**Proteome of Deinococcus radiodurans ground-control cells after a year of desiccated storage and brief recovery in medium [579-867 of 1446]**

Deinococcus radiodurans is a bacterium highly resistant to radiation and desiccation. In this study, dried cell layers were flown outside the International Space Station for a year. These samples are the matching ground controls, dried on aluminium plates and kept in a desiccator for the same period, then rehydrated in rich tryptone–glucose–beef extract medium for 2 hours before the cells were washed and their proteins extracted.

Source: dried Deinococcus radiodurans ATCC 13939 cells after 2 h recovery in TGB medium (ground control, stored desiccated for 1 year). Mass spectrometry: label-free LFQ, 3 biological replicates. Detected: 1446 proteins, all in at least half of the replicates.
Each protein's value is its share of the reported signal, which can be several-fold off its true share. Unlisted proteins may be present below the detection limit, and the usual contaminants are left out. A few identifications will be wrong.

{"symbol": "DR_2242", "description": "Thiol-specific antioxidant protein, putative", "share (ppm)": 140}
{"symbol": "DR_1315", "description": "DUF2382 domain-containing protein", "share (ppm)": 140}
{"symbol": "DR_1843", "description": "Peptide ABC transporter, putative", "share (ppm)": 140}
{"symbol": "DR_0097", "description": "DUF1802 family protein", "share (ppm)": 140}
{"symbol": "DR_A0364", "description": "Oxidoreductase, short-chain dehydrogenase/reductase family", "share (ppm)": 140}
{"symbol": "DR_0075", "description": "Methyl-accepting transducer domain-containing protein", "share (ppm)": 140}
{"symbol": "DR_A0203", "description": "Oxidoreductase, putative", "share (ppm)": 140}
{"symbol": "pfkA", "description": "ATP-dependent 6-phosphofructokinase", "share (ppm)": 140}
{"symbol": "DR_1438", "description": "Probable ABC transporter-binding protein DR_1438", "share (ppm)": 130}
{"symbol": "DR_C0027", "description": "Uncharacterized protein", "share (ppm)": 130}
{"symbol": "DR_1632", "description": "N-acetylmuramoyl-L-alanine amidase, putative", "share (ppm)": 130}
{"symbol": "DR_1261", "description": "DUF2171 domain-containing protein", "share (ppm)": 130}
{"symbol": "DR_1666", "description": "Potassium uptake protein KtrA", "share (ppm)": 130}
{"symbol": "DR_2346", "description": "Aminotransferase, class II", "share (ppm)": 130}
{"symbol": "hisG", "description": "ATP phosphoribosyltransferase", "share (ppm)": 130}
{"symbol": "DR_0821", "description": "Lipase, putative", "share (ppm)": 130}
{"symbol": "DR_A0022", "description": "DUF3160 domain-containing protein", "share (ppm)": 130}
{"symbol": "DR_1215", "description": "Acetyl-CoA carboxylase carboxyl transferase, beta subunit", "share (ppm)": 130}
{"symbol": "DR_0770", "description": "Fimbrial assembly protein PilM, putative", "share (ppm)": 130}
{"symbol": "DR_2373", "description": "Uncharacterized protein", "share (ppm)": 130}
{"symbol": "DR_0717", "description": "Leucyl aminopeptidase, putative", "share (ppm)": 130}
{"symbol": "leuA", "description": "2-isopropylmalate synthase", "share (ppm)": 130}
{"symbol": "DR_1175", "description": "Sensor histidine kinase/response regulator", "share (ppm)": 130}
{"symbol": "DR_2613", "description": "Hydrolase, CbbY/CbbZ/GpH/YieH family", "share (ppm)": 130}
{"symbol": "DR_0486", "description": "Uncharacterized protein", "share (ppm)": 130}
{"symbol": "DR_0366", "description": "Aminodeoxyfutalosine synthase", "share (ppm)": 130}
{"symbol": "DR_0508", "description": "Mrr restriction system protein", "share (ppm)": 130}
{"symbol": "DR_0443", "description": "Pyrimidine-nucleoside phosphorylase", "share (ppm)": 130}
{"symbol": "DR_1121", "description": "Uncharacterized protein", "share (ppm)": 130}
{"symbol": "ftsA", "description": "Cell division protein FtsA", "share (ppm)": 120}
{"symbol": "DR_2182", "description": "DUF4388 domain-containing protein", "share (ppm)": 120}
{"symbol": "DR_0236", "description": "Aminopeptidase", "share (ppm)": 120}
{"symbol": "DR_1907", "description": "Fumarate reductase-related protein", "share (ppm)": 120}
{"symbol": "DR_2190", "description": "NADH-dependent flavin oxidoreductase, putative", "share (ppm)": 120}
{"symbol": "polA", "description": "DNA polymerase I", "share (ppm)": 120}
{"symbol": "DR_0560", "description": "Thioredoxin domain-containing protein", "share (ppm)": 120}
{"symbol": "gatB", "description": "Aspartyl/glutamyl-tRNA(Asn/Gln) amidotransferase subunit B", "share (ppm)": 120}
{"symbol": "DR_1979", "description": "Septicolysin", "share (ppm)": 120}
{"symbol": "panB", "description": "3-methyl-2-oxobutanoate hydroxymethyltransferase", "share (ppm)": 120}
{"symbol": "DR_0249", "description": "Oxidoreductase, putative", "share (ppm)": 120}
{"symbol": "DR_1152", "description": "(S)-ureidoglycine aminohydrolase cupin domain-containing protein", "share (ppm)": 120}
{"symbol": "DR_1923", "description": "DUF4139 domain-containing protein", "share (ppm)": 120}
{"symbol": "DR_2362", "description": "Transcriptional regulator", "share (ppm)": 120}
{"symbol": "DR_0540", "description": "Uncharacterized protein", "share (ppm)": 120}
{"symbol": "DR_2335", "description": "DSBA-like thioredoxin domain-containing protein", "share (ppm)": 120}
{"symbol": "DR_0653", "description": "N-acetyltransferase domain-containing protein", "share (ppm)": 120}
{"symbol": "DR_2122", "description": "Branched-chain amino acid ABC transporter, periplasmic amino acid-binding protein", "share (ppm)": 120}
{"symbol": "DR_1116", "description": "Uncharacterized protein", "share (ppm)": 120}
{"symbol": "DR_2251", "description": "Uncharacterized protein", "share (ppm)": 120}
{"symbol": "DR_0772", "description": "Type IV pilus assembly protein PilO", "share (ppm)": 120}
{"symbol": "DR_1199", "description": "Protease I", "share (ppm)": 120}
{"symbol": "rsr", "description": "RNA-binding protein RO60", "share (ppm)": 120}
{"symbol": "DR_0358", "description": "Aminomethyltransferase folate-binding domain-containing protein", "share (ppm)": 120}
{"symbol": "DR_A0353", "description": "Methyl-accepting chemotaxis-related protein", "share (ppm)": 120}
{"symbol": "DR_1963", "description": "Twitching mobility protein", "share (ppm)": 110}
{"symbol": "DR_0694", "description": "V-type ATP synthase subunit H", "share (ppm)": 110}
{"symbol": "DR_1246", "description": "Proline dipeptidase", "share (ppm)": 110}
{"symbol": "DR_0584", "description": "Formyltetrahydrofolate deformylase", "share (ppm)": 110}
{"symbol": "DR_2465", "description": "Serine-pyruvate aminotransferase", "share (ppm)": 110}
{"symbol": "DR_1148", "description": "RCK C-terminal domain-containing protein", "share (ppm)": 110}
{"symbol": "psuG", "description": "Pseudouridine-5'-phosphate glycosidase", "share (ppm)": 110}
{"symbol": "DR_0429", "description": "Cytochrome-related protein", "share (ppm)": 110}
{"symbol": "DR_0288", "description": "Uncharacterized protein", "share (ppm)": 110}
{"symbol": "DR_2041", "description": "DUF403 domain-containing protein", "share (ppm)": 110}
{"symbol": "DR_2143", "description": "Band 7 domain-containing protein", "share (ppm)": 110}
{"symbol": "rimM", "description": "Ribosome maturation factor RimM", "share (ppm)": 110}
{"symbol": "DR_0922", "description": "Acyl-CoA dehydrogenase", "share (ppm)": 110}
{"symbol": "DR_2587", "description": "Phospholipid/glycerol acyltransferase domain-containing protein", "share (ppm)": 110}
{"symbol": "DR_0136", "description": "Arsenate reductase", "share (ppm)": 110}
{"symbol": "truD", "description": "tRNA pseudouridine synthase D", "share (ppm)": 110}
{"symbol": "DR_1488", "description": "Membrane-bound protein LytR", "share (ppm)": 110}
{"symbol": "DR_2192", "description": "ABC transporter, ATP-binding protein", "share (ppm)": 110}
{"symbol": "leuD2", "description": "3-isopropylmalate dehydratase small subunit 2", "share (ppm)": 110}
{"symbol": "DR_0183", "description": "Glutamate synthase, large subunit", "share (ppm)": 110}
{"symbol": "DR_1012", "description": "ABC transporter, ATP-binding protein", "share (ppm)": 110}
{"symbol": "DR_0902", "description": "Uncharacterized protein", "share (ppm)": 110}
{"symbol": "DR_0899", "description": "Ribonuclease H", "share (ppm)": 110}
{"symbol": "DR_2281", "description": "DRBM domain-containing protein", "share (ppm)": 110}
{"symbol": "DR_A0038", "description": "Rhamnosyltransferase, putative", "share (ppm)": 110}
{"symbol": "DR_B0142", "description": "Preprotein translocase subunit SecB", "share (ppm)": 110}
{"symbol": "DR_A0241", "description": "Beta lactamase-related protein", "share (ppm)": 110}
{"symbol": "DR_0569", "description": "Uncharacterized protein", "share (ppm)": 100}
{"symbol": "DR_2076", "description": "Metallo-beta-lactamase domain-containing protein", "share (ppm)": 100}
{"symbol": "smpB", "description": "SsrA-binding protein", "share (ppm)": 100}
{"symbol": "DR_2567", "description": "N-acetylmuramoyl-L-alanine amidase-related protein", "share (ppm)": 100}
{"symbol": "hemL", "description": "Glutamate-1-semialdehyde 2,1-aminomutase", "share (ppm)": 100}
{"symbol": "nadE", "description": "NH(3)-dependent NAD(+) synthetase", "share (ppm)": 100}
{"symbol": "DR_2436", "description": "Uncharacterized protein", "share (ppm)": 100}
{"symbol": "DR_0350", "description": "PASTA domain-containing protein", "share (ppm)": 100}
{"symbol": "aroC", "description": "Chorismate synthase", "share (ppm)": 100}
{"symbol": "DR_1434", "description": "Nucleotide-binding protein DR_1434", "share (ppm)": 100}
{"symbol": "pyrC", "description": "Dihydroorotase", "share (ppm)": 100}
{"symbol": "DR_1470", "description": "GerMN domain-containing protein", "share (ppm)": 100}
{"symbol": "DR_1781", "description": "Uncharacterized protein", "share (ppm)": 100}
{"symbol": "DR_0020", "description": "Ribonuclease II family protein", "share (ppm)": 100}
{"symbol": "DR_0050", "description": "Damage-inducible protein DinB", "share (ppm)": 100}
{"symbol": "DR_2019", "description": "Thioredoxin-like fold domain-containing protein", "share (ppm)": 100}
{"symbol": "DR_2055", "description": "Oligoendopeptidase F, putative", "share (ppm)": 100}
{"symbol": "DR_0543", "description": "Oxidoreductase, short-chain dehydrogenase/reductase family", "share (ppm)": 100}
{"symbol": "miaB", "description": "tRNA-2-methylthio-N(6)-dimethylallyladenosine synthase", "share (ppm)": 100}
{"symbol": "buk", "description": "Probable butyrate kinase", "share (ppm)": 99}
{"symbol": "rimP", "description": "Ribosome maturation factor RimP", "share (ppm)": 99}
{"symbol": "DR_A0232", "description": "Oxidoreductase", "share (ppm)": 99}
{"symbol": "DR_1852", "description": "Phosphosugar isomerase", "share (ppm)": 99}
{"symbol": "DR_B0009", "description": "Cobyrinic acid A,C-diamide synthase", "share (ppm)": 98}
{"symbol": "DR_2423", "description": "Carboxypeptidase", "share (ppm)": 98}
{"symbol": "DR_1321", "description": "Signal peptidase I", "share (ppm)": 98}
{"symbol": "DR_1894", "description": "Transcriptional regulator, AsnC family", "share (ppm)": 98}
{"symbol": "DR_2320", "description": "Organic solvent tolerance-like N-terminal domain-containing protein", "share (ppm)": 98}
{"symbol": "DR_2042", "description": "Circularly permuted ATP-grasp type 2 domain-containing protein", "share (ppm)": 97}
{"symbol": "DR_1467", "description": "Oxidoreductase, short-chain dehydrogenase/reductase family", "share (ppm)": 96}
{"symbol": "DR_0412", "description": "Pyridine nucleotide-disulphide oxidoreductase, class II", "share (ppm)": 96}
{"symbol": "DR_0478", "description": "Peptidase-related protein", "share (ppm)": 96}
{"symbol": "DR_0665", "description": "DUF4238 domain-containing protein", "share (ppm)": 96}
{"symbol": "DR_0450", "description": "LmbE-related protein", "share (ppm)": 96}
{"symbol": "DR_0769", "description": "Lipoprotein", "share (ppm)": 95}
{"symbol": "DR_1619", "description": "Uncharacterized protein", "share (ppm)": 95}
{"symbol": "DR_2505", "description": "Peptidase C39-like domain-containing protein", "share (ppm)": 94}
{"symbol": "DR_2592", "description": "PASTA domain-containing protein", "share (ppm)": 94}
{"symbol": "DR_0990", "description": "Acetoin utilization protein, putative", "share (ppm)": 94}
{"symbol": "mrp", "description": "Iron-sulfur cluster carrier protein", "share (ppm)": 93}
{"symbol": "dnaA", "description": "Chromosomal replication initiator protein DnaA", "share (ppm)": 93}
{"symbol": "DR_2153", "description": "Sugar ABC transportor, ATP-binding protein", "share (ppm)": 93}
{"symbol": "DR_1701", "description": "2-hydroxyacid dehydrogenase, putative", "share (ppm)": 93}
{"symbol": "DR_1071", "description": "YCII-related domain-containing protein", "share (ppm)": 92}
{"symbol": "DR_1620", "description": "Ketoacyl reductase, putative", "share (ppm)": 92}
{"symbol": "DR_2415", "description": "DNA-binding response regulator", "share (ppm)": 92}
{"symbol": "DR_A0069", "description": "Cleavage and polyadenylation specificity factor-related protein", "share (ppm)": 92}
{"symbol": "purD", "description": "Phosphoribosylamine--glycine ligase", "share (ppm)": 91}
{"symbol": "DR_1234", "description": "Prepilin-type N-terminal cleavage/methylation domain-containing protein", "share (ppm)": 91}
{"symbol": "DR_1384", "description": "Transcriptional regulator, TetR family", "share (ppm)": 90}
{"symbol": "prmA", "description": "Ribosomal protein L11 methyltransferase", "share (ppm)": 90}
{"symbol": "DR_A0074", "description": "HTH cro/C1-type domain-containing protein", "share (ppm)": 89}
{"symbol": "DR_1415", "description": "Ornithine aminotransferase, putative", "share (ppm)": 89}
{"symbol": "DR_0025", "description": "Vancomycin B-type resistance protein VanW", "share (ppm)": 88}
{"symbol": "DR_0160", "description": "Uncharacterized protein", "share (ppm)": 88}
{"symbol": "DR_2148", "description": "Transcriptional regulator, TetR family", "share (ppm)": 88}
{"symbol": "DR_1283", "description": "Phosphoenolpyruvate carboxylase", "share (ppm)": 87}
{"symbol": "DR_2623", "description": "Thioredoxin reductase", "share (ppm)": 86}
{"symbol": "DR_1182", "description": "Phosphinothricin acetyltransferase", "share (ppm)": 86}
{"symbol": "DR_1369", "description": "Minicell-associated protein DivIVA", "share (ppm)": 86}
{"symbol": "DR_0158", "description": "Branched-chain amino acid dehydrogenase", "share (ppm)": 86}
{"symbol": "DR_1206", "description": "dTTP/UTP pyrophosphatase", "share (ppm)": 85}
{"symbol": "DR_1980", "description": "NAD-dependent epimerase/dehydratase domain-containing protein", "share (ppm)": 85}
{"symbol": "rpmE", "description": "Large ribosomal subunit protein bL31", "share (ppm)": 85}
{"symbol": "DR_1329", "description": "Cof-type HAD-IIB family hydrolase", "share (ppm)": 84}
{"symbol": "hpf", "description": "Ribosome hibernation promotion factor", "share (ppm)": 84}
{"symbol": "DR_2565", "description": "Iron-sulfur binding reductase, putative", "share (ppm)": 84}
{"symbol": "DR_0044", "description": "N-succinylamino acid racemase", "share (ppm)": 84}
{"symbol": "lysY", "description": "[LysW]-L-2-aminoadipate 6-phosphate reductase", "share (ppm)": 83}
{"symbol": "DR_1645", "description": "UDP-N-acetyl-D-mannosaminuronic acid transferase, putative", "share (ppm)": 82}
{"symbol": "DR_0411", "description": "Oxidoreductase, short-chain dehydrogenase/reductase family", "share (ppm)": 82}
{"symbol": "pyrF", "description": "Orotidine 5'-phosphate decarboxylase", "share (ppm)": 82}
{"symbol": "DR_0024", "description": "Phosphoribosylaminoimidazole carboxylase, ATPase subunit", "share (ppm)": 82}
{"symbol": "DR_1719", "description": "Uncharacterized protein", "share (ppm)": 81}
{"symbol": "DR_1648", "description": "Amino acid ABC transporter, ATP-binding protein", "share (ppm)": 81}
{"symbol": "DR_0179", "description": "dITP/XTP pyrophosphatase", "share (ppm)": 81}
{"symbol": "acpP", "description": "Acyl carrier protein", "share (ppm)": 80}
{"symbol": "DR_0165", "description": "Acyl-peptide hydrolase, putative", "share (ppm)": 79}
{"symbol": "DR_A0039", "description": "Mannosyltransferase", "share (ppm)": 79}
{"symbol": "minE", "description": "Cell division topological specificity factor", "share (ppm)": 79}
{"symbol": "DR_0277", "description": "Gluconolactonase, putative", "share (ppm)": 79}
{"symbol": "DR_1365", "description": "Aspartokinase", "share (ppm)": 78}
{"symbol": "DR_0568", "description": "Purine/pyrimidine phosphoribosyltransferase-related protein", "share (ppm)": 78}
{"symbol": "DR_0696", "description": "V-type ATP synthase, K subunit", "share (ppm)": 78}
{"symbol": "DR_0112", "description": "Glutamine cyclotransferase", "share (ppm)": 78}
{"symbol": "panC", "description": "Pantothenate synthetase", "share (ppm)": 77}
{"symbol": "DR_1397", "description": "N-formylglutamate amidohydrolase", "share (ppm)": 77}
{"symbol": "purQ", "description": "Phosphoribosylformylglycinamidine synthase subunit PurQ", "share (ppm)": 76}
{"symbol": "purL", "description": "Phosphoribosylformylglycinamidine synthase subunit PurL", "share (ppm)": 76}
{"symbol": "DR_0113", "description": "Oxidoreductase, short-chain dehydrogenase/reductase family", "share (ppm)": 76}
{"symbol": "aroE", "description": "Shikimate dehydrogenase (NADP(+))", "share (ppm)": 76}
{"symbol": "DR_A0308", "description": "Transcriptional regulator, TetR family", "share (ppm)": 76}
{"symbol": "DR_0846", "description": "Bacterioferritin comigratory protein", "share (ppm)": 76}
{"symbol": "DR_1255", "description": "Acyl-CoA dehydrogenase", "share (ppm)": 75}
{"symbol": "DR_0006", "description": "UPF0173 metal-dependent hydrolase DR_0006", "share (ppm)": 75}
{"symbol": "DR_A0357", "description": "Response regulator", "share (ppm)": 75}
{"symbol": "DR_1161", "description": "5-hydroxyisourate hydrolase", "share (ppm)": 74}
{"symbol": "rpiA", "description": "Ribose-5-phosphate isomerase A", "share (ppm)": 74}
{"symbol": "DR_A0231", "description": "Oxidoreductase", "share (ppm)": 74}
{"symbol": "DR_1281", "description": "Phosphatase/phosphodiesterase DR_1281", "share (ppm)": 74}
{"symbol": "DR_1401", "description": "Ribulose-phosphate 3-epimerase", "share (ppm)": 73}
{"symbol": "DR_0789", "description": "O-acetylserine (Thiol)-lyase", "share (ppm)": 73}
{"symbol": "DR_0934", "description": "Transcriptional regulator, MerR family", "share (ppm)": 73}
{"symbol": "ligA", "description": "DNA ligase", "share (ppm)": 73}
{"symbol": "DR_0894", "description": "PRC-barrel domain-containing protein", "share (ppm)": 73}
{"symbol": "DR_0436", "description": "Cytochrome B6", "share (ppm)": 73}
{"symbol": "DR_0847", "description": "ComA-related protein", "share (ppm)": 73}
{"symbol": "DR_0444", "description": "Lipopolysaccharide biosynthesis protein, putative", "share (ppm)": 72}
{"symbol": "DR_B0109", "description": "Ribonucleoside-diphosphate reductase, beta chain", "share (ppm)": 72}
{"symbol": "DR_A0130", "description": "Methyltransferase, putative", "share (ppm)": 71}
{"symbol": "DR_1703", "description": "Inositol monophosphatase family protein", "share (ppm)": 71}
{"symbol": "DR_2512", "description": "Protein translation inhibitor, putative", "share (ppm)": 71}
{"symbol": "DR_1235", "description": "Dynamin N-terminal domain-containing protein", "share (ppm)": 71}
{"symbol": "DR_A0350", "description": "Response regulator PilH, putative", "share (ppm)": 71}
{"symbol": "DR_2535", "description": "Hydrolase, putative", "share (ppm)": 71}
{"symbol": "DR_0958", "description": "Peptide ABC transporter, permease protein", "share (ppm)": 71}
{"symbol": "DR_0066", "description": "Aminoglycoside 3`-phosphotransferase", "share (ppm)": 70}
{"symbol": "DR_0081", "description": "LmbE-related protein", "share (ppm)": 70}
{"symbol": "DR_0457", "description": "Biopolymer transport protein, putative", "share (ppm)": 70}
{"symbol": "DR_1627", "description": "Oligoendopeptidase", "share (ppm)": 70}
{"symbol": "fabH2", "description": "Beta-ketoacyl-[acyl-carrier-protein] synthase III 2", "share (ppm)": 70}
{"symbol": "DR_2595", "description": "Oxidoreductase, short-chain dehydrogenase/reductase family", "share (ppm)": 69}
{"symbol": "DR_0354", "description": "Exodeoxyribonuclease III", "share (ppm)": 69}
{"symbol": "DR_1423", "description": "Transcriptional regulator", "share (ppm)": 69}
{"symbol": "DR_2631", "description": "Deoxycytidylate deaminase, putative", "share (ppm)": 68}
{"symbol": "DR_1490", "description": "Lipoprotein", "share (ppm)": 68}
{"symbol": "DR_1371", "description": "Uncharacterized protein", "share (ppm)": 68}
{"symbol": "DR_2556", "description": "Response regulator", "share (ppm)": 68}
{"symbol": "DR_1078", "description": "Antibiotic biosynthesis protein LmbJ, putative", "share (ppm)": 68}
{"symbol": "DR_0146", "description": "Uncharacterized protein", "share (ppm)": 68}
{"symbol": "msrA", "description": "Peptide methionine sulfoxide reductase MsrA", "share (ppm)": 68}
{"symbol": "DR_1344", "description": "Hydrolase", "share (ppm)": 68}
{"symbol": "gcvP", "description": "Glycine dehydrogenase (decarboxylating)", "share (ppm)": 68}
{"symbol": "DR_1757", "description": "NERD domain-containing protein", "share (ppm)": 67}
{"symbol": "murD", "description": "UDP-N-acetylmuramoylalanine--D-glutamate ligase", "share (ppm)": 67}
{"symbol": "pdxH", "description": "Pyridoxine/pyridoxamine 5'-phosphate oxidase", "share (ppm)": 67}
{"symbol": "DR_0685", "description": "DUF11 domain-containing protein", "share (ppm)": 67}
{"symbol": "DR_0681", "description": "N-acetyltransferase domain-containing protein", "share (ppm)": 67}
{"symbol": "DR_2359", "description": "Agmatine deiminase", "share (ppm)": 67}
{"symbol": "glmU", "description": "Bifunctional protein GlmU", "share (ppm)": 66}
{"symbol": "DR_1425", "description": "DUF2259 domain-containing protein", "share (ppm)": 66}
{"symbol": "DR_1399", "description": "Oxidoreductase, putative", "share (ppm)": 66}
{"symbol": "DR_2068", "description": "Alkaline shock protein-related protein", "share (ppm)": 65}
{"symbol": "carA", "description": "Carbamoyl phosphate synthase small chain", "share (ppm)": 65}
{"symbol": "DR_0453", "description": "Guanyl-specific ribonuclease SA", "share (ppm)": 65}
{"symbol": "pta", "description": "Phosphate acetyltransferase", "share (ppm)": 65}
{"symbol": "DR_1177", "description": "Uncharacterized protein", "share (ppm)": 65}
{"symbol": "ddrB", "description": "Single-stranded DNA-binding protein DdrB", "share (ppm)": 65}
{"symbol": "DR_A0185", "description": "Exopolyphosphatase", "share (ppm)": 64}
{"symbol": "DR_1597", "description": "Glucose 6-phosphate dehydrogenase assembly protein OpcA, putative", "share (ppm)": 64}
{"symbol": "DR_0896", "description": "Ribosomal large subunit pseudouridine synthase B", "share (ppm)": 64}
{"symbol": "hutH", "description": "Histidine ammonia-lyase", "share (ppm)": 64}
{"symbol": "DR_1166", "description": "Uncharacterized protein", "share (ppm)": 64}
{"symbol": "DR_A0178", "description": "Xanthine dehydrogenase, C-terminal subunit", "share (ppm)": 64}
{"symbol": "DR_0744", "description": "Sensor histidine kinase", "share (ppm)": 63}
{"symbol": "DR_2489", "description": "Copper amine oxidase-like N-terminal domain-containing protein", "share (ppm)": 63}
{"symbol": "DR_2053", "description": "Uncharacterized protein DR_2053", "share (ppm)": 63}
{"symbol": "DR_A0157", "description": "Phosphate-binding protein", "share (ppm)": 63}
{"symbol": "adk", "description": "Adenylate kinase", "share (ppm)": 63}
{"symbol": "ssdA", "description": "Succinate-semialdehyde dehydrogenase [NADP(+)]", "share (ppm)": 63}
{"symbol": "DR_B0124", "description": "Iron-chelator utilization protein, putative", "share (ppm)": 63}
{"symbol": "DR_0330", "description": "Uncharacterized protein", "share (ppm)": 63}
{"symbol": "DR_2009", "description": "Uncharacterized protein", "share (ppm)": 63}
{"symbol": "DR_A0272", "description": "Nicotinate phosphoribosyltransferase", "share (ppm)": 62}
{"symbol": "ispG", "description": "4-hydroxy-3-methylbut-2-en-1-yl diphosphate synthase (flavodoxin)", "share (ppm)": 62}
{"symbol": "DR_0576", "description": "RNA methyltransferase, putative", "share (ppm)": 62}
{"symbol": "DR_0162", "description": "Lipoprotein", "share (ppm)": 61}
{"symbol": "trmH", "description": "tRNA (guanosine(18)-2-O)-methyltransferase", "share (ppm)": 61}
{"symbol": "DR_0625", "description": "AIM24 family protein", "share (ppm)": 61}
{"symbol": "DR_0190", "description": "Uncharacterized protein", "share (ppm)": 61}
{"symbol": "DR_A0053", "description": "Acetyl-CoA acetyltransferase", "share (ppm)": 60}
{"symbol": "DR_1478", "description": "DUF503 domain-containing protein", "share (ppm)": 60}
{"symbol": "prfA", "description": "Peptide chain release factor 1", "share (ppm)": 60}
{"symbol": "DR_2463", "description": "Transport protein, putative", "share (ppm)": 60}
{"symbol": "lipB", "description": "Octanoyltransferase", "share (ppm)": 60}
{"symbol": "DR_0295", "description": "Phosphoprotein phosphatase", "share (ppm)": 60}
{"symbol": "DR_A0333", "description": "FraH-related protein", "share (ppm)": 60}
{"symbol": "pyrB", "description": "Aspartate carbamoyltransferase catalytic subunit", "share (ppm)": 60}
{"symbol": "DR_1574", "description": "Phosphatidylserine decarboxylase", "share (ppm)": 59}
{"symbol": "hisC", "description": "Histidinol-phosphate aminotransferase", "share (ppm)": 59}
{"symbol": "DR_0299", "description": "Deoxyguanosine kinase/deoxyadenosine kinase subunit", "share (ppm)": 59}
{"symbol": "DR_1370", "description": "Outer membrane lipoprotein-sorting protein", "share (ppm)": 59}
{"symbol": "DR_1621", "description": "Hit family protein", "share (ppm)": 59}
{"symbol": "DR_0588", "description": "ATP-dependent Clp protease, ATP-binding subunit ClpA", "share (ppm)": 59}
{"symbol": "DR_1361", "description": "Endopeptidase-related protein", "share (ppm)": 59}
{"symbol": "DR_0756", "description": "Gcp-like domain-containing protein", "share (ppm)": 58}
{"symbol": "cmk", "description": "Cytidylate kinase", "share (ppm)": 58}
{"symbol": "ruvA", "description": "Holliday junction branch migration complex subunit RuvA", "share (ppm)": 58}
{"symbol": "DR_2443", "description": "Ribosomal protein N-acetyltransferase, putative", "share (ppm)": 58}
{"symbol": "DR_2090", "description": "Uncharacterized protein", "share (ppm)": 58}
{"symbol": "DR_0064", "description": "Cyclic dehypoxanthine futalosine synthase", "share (ppm)": 58}
{"symbol": "DR_1316", "description": "Propionyl-CoA carboxylase, alpha subunit, putative", "share (ppm)": 57}
{"symbol": "phoU", "description": "Phosphate-specific transport system accessory protein PhoU homolog", "share (ppm)": 57}
{"symbol": "DR_2075", "description": "Ferredoxin", "share (ppm)": 57}
{"symbol": "DR_B0039", "description": "DUF11 domain-containing protein", "share (ppm)": 57}
{"symbol": "DR_1472", "description": "Glycosyl hydrolase, family 13", "share (ppm)": 57}
{"symbol": "DR_2168", "description": "Sun protein, putative", "share (ppm)": 57}
{"symbol": "DR_2551", "description": "EF-hand domain-containing protein", "share (ppm)": 57}
{"symbol": "DR_A0001", "description": "Chromosome partitioning ATPase, putative, ParA family", "share (ppm)": 57}
{"symbol": "DR_1515", "description": "Uncharacterized protein", "share (ppm)": 57}
{"symbol": "uvrB", "description": "UvrABC system protein B", "share (ppm)": 56}
{"symbol": "DR_1555", "description": "N-acetyl-alpha-D-glucosaminyl L-malate synthase BshA", "share (ppm)": 56}
{"symbol": "DR_2160", "description": "Delta-aminolevulinic acid dehydratase", "share (ppm)": 56}
{"symbol": "DR_1561", "description": "UDP-N-acetylglucosamine 2-epimerase", "share (ppm)": 56}
{"symbol": "murE", "description": "UDP-N-acetylmuramyl-tripeptide synthetase", "share (ppm)": 56}
{"symbol": "DR_1350", "description": "Aminotransferase, class V", "share (ppm)": 55}
{"symbol": "DR_1484", "description": "Lipoprotein", "share (ppm)": 55}
{"symbol": "DR_2329", "description": "MobA-like NTP transferase domain-containing protein", "share (ppm)": 55}